Title: Pelargonic acid

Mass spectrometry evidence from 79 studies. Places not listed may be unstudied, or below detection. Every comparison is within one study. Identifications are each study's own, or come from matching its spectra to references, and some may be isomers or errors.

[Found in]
- blood plasma (Homo sapiens); 11 studies
- blood serum (Mus musculus); 9 studies
- liver (Mus musculus); 6 studies
- blood plasma (Mus musculus); 4 studies
- cultured cells (Escherichia coli); 3 studies
- kidney (Mus musculus); 3 studies
- leaf (Arabidopsis thaliana); 2 studies
- cerebrospinal fluid (Homo sapiens); 2 studies
- blood serum (Homo sapiens); 2 studies
- liver (Homo sapiens); 2 studies
- platelets (Homo sapiens); 2 studies
- bone marrow-derived macrophages (Mus musculus); 2 studies
- heart (Mus musculus); 2 studies
- brain (Mus musculus); 2 studies
- liver (Rattus norvegicus); 2 studies
- cultured cells (Acinetobacter johnsonii); 1 study
- cultured cells (Acinetobacter radioresistens); 1 study
- seedling shoots (Arabidopsis thaliana); 1 study
- inflorescence (Arabidopsis thaliana); 1 study
- root (Arabidopsis thaliana); 1 study
- cultured cells (Auxenochlorella protothecoides); 1 study
- blood serum (Bos indicus); 1 study
- duodenum (Canis lupus familiaris); 1 study
- ileum (Canis lupus familiaris); 1 study
- colon (Canis lupus familiaris); 1 study
- rectum (Canis lupus familiaris); 1 study
- whole larvae (Centroptilum triangulifer); 1 study
- cultured cells (Chlamydomonas reinhardtii); 1 study
- whole body (Drosophila melanogaster); 1 study
- head (Drosophila melanogaster); 1 study
- feces (Felis catus); 1 study
- breast (Homo sapiens); 1 study
- MDA-MB-468 cells (Homo sapiens); 1 study
- armpit skin surface (Homo sapiens); 1 study
- saliva (Homo sapiens); 1 study
- urine (Homo sapiens); 1 study
- PC-3 cells (Homo sapiens); 1 study
- K562 cells (Homo sapiens); 1 study
- feces (Homo sapiens); 1 study
- induced neurons (Homo sapiens); 1 study
- hPSC-derived Schwann cells (Homo sapiens); 1 study
- A375 cells (Homo sapiens); 1 study
- CD8 CAR-T cells (Homo sapiens); 1 study
- HEK293 cells (Homo sapiens); 1 study
- blood (Homo sapiens); 1 study
- juvenile (Metacarcinus magister); 1 study
- lung (Mus musculus); 1 study
- blood serum (Mus musculus with Pseudomonas aeruginosa); 1 study
- cecal contents (Mus musculus with Clostridium sporogenes); 1 study
- feces (Mus musculus with Clostridium sporogenes); 1 study
- urine (Mus musculus); 1 study
- skeletal muscle (Mus musculus); 1 study
- feces (Mus musculus); 1 study
- duodenum (Mus musculus); 1 study
- colon (Mus musculus); 1 study
- spleen (Mus musculus); 1 study
- spleen and lymph node CD8+ T cells (Mus musculus); 1 study
- CD8 CAR-T cells (Mus musculus); 1 study
- whole plant (Oryza sativa); 1 study
- duodenum (Rattus norvegicus); 1 study
- ileum (Rattus norvegicus); 1 study
- placenta (Rattus norvegicus); 1 study
- heart (Rattus norvegicus); 1 study
- blood serum (Rattus norvegicus); 1 study
- esophageal epithelium (Rattus norvegicus); 1 study
- cultured cells (Saccharomyces cerevisiae); 1 study
- cultured cells (Salmonella enterica); 1 study
- feces (Sus scrofa); 1 study
- feces (Sus scrofa with Escherichia coli); 1 study
- wine (Vitis vinifera); 1 study
- feces (microbial community with Mus musculus); 1 study

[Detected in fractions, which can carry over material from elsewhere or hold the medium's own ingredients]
- skeletal muscle, mitochondrial matrix (Mus musculus); 2 studies
- skeletal muscle, extramitochondrial buffer (Mus musculus); 2 studies
- cultured cells, culture medium (Acinetobacter johnsonii); 1 study
- cultured cells, culture medium (Acinetobacter radioresistens); 1 study
- cultured cells, culture medium (Escherichia coli); 1 study
- skeletal muscle, mitochondria (Mus musculus); 1 study

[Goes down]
- ridA Rid2 Rid7 triple knockout vs wild type, in Salmonella enterica serovar Typhimurium cells grown in M9 minimal medium: 1.6-fold (n=6)